## SLC4A1AP, Solute carrier family 4 member 1 adaptor protein in Gallus gallus [A0A8V0ZCH4]

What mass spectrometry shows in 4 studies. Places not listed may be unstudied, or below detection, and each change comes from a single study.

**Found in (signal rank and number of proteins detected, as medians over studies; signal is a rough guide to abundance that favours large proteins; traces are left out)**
- bursa of Fabricius (Gallus gallus with Reticuloendotheliosis virus)  no. 1300 of 5600 (1 study)
- DT40 cells  no. 2400 of 6100 (1 study)
- chondrogenic micromass culture  no. 4100 of 5900 (1 study)

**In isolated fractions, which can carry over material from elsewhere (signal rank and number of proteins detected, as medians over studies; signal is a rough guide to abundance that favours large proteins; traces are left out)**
- DT40 cells, chromatin  no. 1200 of 4200 (1 study)